**Escherichia coli gcvP, Glycine dehydrogenase (decarboxylating) [P33195]**

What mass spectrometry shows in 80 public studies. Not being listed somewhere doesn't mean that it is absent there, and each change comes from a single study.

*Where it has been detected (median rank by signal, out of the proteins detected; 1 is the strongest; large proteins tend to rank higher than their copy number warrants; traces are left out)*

* cultured cells (Escherichia coli with Piromyces finnis); rank 35 of 1600 (1 study)
* bdelloplasts (Escherichia coli with Bdellovibrio bacteriovorus); rank 54 of 670 (1 study)
* cultured cells (Escherichia coli with Eggerthella lenta); rank 120 of 1300 (1 study)
* cultured cells; rank 240 of 1600 (67 studies, middle half 130 to 390)
* cultured cells (Escherichia coli with Escherichia virus T7); rank 360 of 2700 (1 study)
* biofilm; rank 320 of 2100 (2 studies, 97 to 540)
* adhered cells; rank 300 of 950 (1 study)
* cultured cells (Escherichia coli with Escherichia phage hildybeyeler); rank 520 of 2400 (1 study)
* biofilm (Proteus mirabilis with Escherichia coli with Enterococcus faecalis); rank 1200 of 5700 (1 study)
* biofilm (Proteus mirabilis with Escherichia coli); rank 1200 of 5300 (1 study)
* SNU-C5 cells (Homo sapiens with Escherichia coli); rank 4300 of 9100 (1 study)

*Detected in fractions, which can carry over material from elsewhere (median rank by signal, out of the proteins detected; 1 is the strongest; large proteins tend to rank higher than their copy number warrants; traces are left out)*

* cultured cells, soluble high molecular weight fraction; rank 160 of 1800 (1 study)
* cultured cells, inclusion bodies; rank 150 of 1100 (1 study)
* colony biofilm, outer membrane and extracellular matrix; rank 160 of 610 (1 study)
* cultured cells, insoluble fraction; rank 490 of 1900 (1 study)
* cultured cells, soluble fraction; rank 600 of 2100 (1 study)

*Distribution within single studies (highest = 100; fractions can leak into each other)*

* fractions of cultured cells: Tris-soluble fraction 100

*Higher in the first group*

* TMN vs water control, in biofilms of Escherichia coli strain Ec223: 1.9-fold (n=4)
* norvaline added vs no addition, editing-deficient IleRS with clpB deletion, in Escherichia coli K-12 cells: 2.1-fold (n=4)
* norvaline added vs no addition, editing-deficient IleRS, in Escherichia coli K-12 cells: 1.7-fold (n=4)
* aerobic vs anaerobic growth, wild type, in uropathogenic Escherichia coli CFT073 cells grown in MOPS glucose minimal medium: 1.9-fold (n=3)
* exponential phase vs lag phase, in Escherichia coli K-12 DH5α cells grown in M9LB medium: 1.8-fold (n=3)
* hfq deletion vs wild type, in Escherichia coli K-12 MG1655 cells grown in Gutnick minimal medium and nitrogen-starved for 24 h: 1.3-fold (n=3)
* glucose plus casamino acids vs glucose only, wild type, in Escherichia coli BW25113 cells grown in M9 minimal medium: 3.4-fold (n=3)
* glucose plus casamino acids vs glucose only, argR deletion, in Escherichia coli BW25113 cells grown in M9 minimal medium: 3.4-fold (n=3)
* glucose plus casamino acids vs glucose only, strain LY177, in Escherichia coli cells grown in M9 minimal medium: 7.1-fold (n=3)
* Resc4 expression vs natural metC expression, in soluble fraction of E. coli delta metC cells grown in minimal medium to stationary phase: 2.8-fold (n=3)
* 0.05 mM IPTG vs no IPTG, phaB plasmid, in engineered E. coli strain MX203 cultures: 2.6-fold (n=3)
* EPEC-0 infection (2 h) vs uninfected, in human SNU-C5 colorectal cancer cells: 7.9-fold (n=2)
* EPEC-1 infection (2 h) vs uninfected, in human SNU-C5 colorectal cancer cells: 41-fold (n=2)
* EPEC-2 infection (2 h) vs uninfected, in human SNU-C5 colorectal cancer cells: 32-fold (n=2)
* EPEC-1 TirAA infection (2 h) vs uninfected, in human SNU-C5 colorectal cancer cells: 46-fold (n=2)

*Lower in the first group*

* pta mutant vs wild type, in Escherichia coli cells: 1.8-fold (n=3)
* fur ryhB double deletion vs wild type, aerobic growth, in uropathogenic Escherichia coli CFT073 cells grown in MOPS glucose minimal medium: 2.4-fold (n=3)
* 90 min outgrowth vs stationary phase (0 min), in Escherichia coli K-12 cells growing in LB: 5.5-fold (n=2)
* miaA deletion vs wild type, in extraintestinal pathogenic Escherichia coli strain UTI89 grown in LB to mid-log phase: 2.6-fold (n=3)
* relA spoT double mutant vs wild type, in Escherichia coli MG1655 cultures grown to mid-log phase: 2.2-fold (n=3)
* early stationary phase vs exponential phase, in Escherichia coli K-12 DH5α cells grown in M9LB medium: 1.8-fold (n=3)
* sdsR deletion vs wild type, in Escherichia coli K-12 MG1655 cells grown in Gutnick minimal medium and nitrogen-starved for 24 h: 1.6-fold (n=3)
* nitroxoline-resistant mutant M1 vs wild type, in Escherichia coli ATCC 25922 grown to early stationary phase in Mueller-Hinton broth: 1.7-fold (n=4)
* recA deletion vs wild type, both treated with ciprofloxacin, in Escherichia coli ATCC 25922 cultures in LB medium: 2.4-fold (n=6)
* recA deletion vs wild type, both treated with ciprofloxacin, in Escherichia coli clinical isolate FI14 cultures in LB medium: 2.1-fold (n=6)
* corramycin (0.125x MIC) vs DMSO, in Escherichia coli ATCC 25922 cells grown in LB to early stationary phase: 2.3-fold (n=4)
* evolved K4Me1 vs K4e parental strain, during mevalonate production, in engineered formatotrophic Escherichia coli K4 strains carrying the mevalonate pathway plasmid: 1.6-fold (n=4)
* strain LY177 vs strain BW25113, both in glucose, in Escherichia coli cells grown in M9 minimal medium: 2.2-fold (n=3)
* tolC ybjP double deletion vs wild type, exponential phase, in Escherichia coli BW25113 cells grown in Mueller Hinton broth, exponential phase: 1.7-fold (n=3)

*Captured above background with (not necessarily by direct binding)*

* DXPS-ABP 1 adduct pull-down vs biotin control, in pull-downs from Escherichia coli MG1655 lysate with immobilized DXPS-ABP 1 adducts: 2.8-fold (n=3, technical repeats)

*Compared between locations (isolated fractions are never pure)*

* outer membrane vesicles vs parent whole bacteria, in Escherichia coli cultured cells: 92-fold lower (n=3)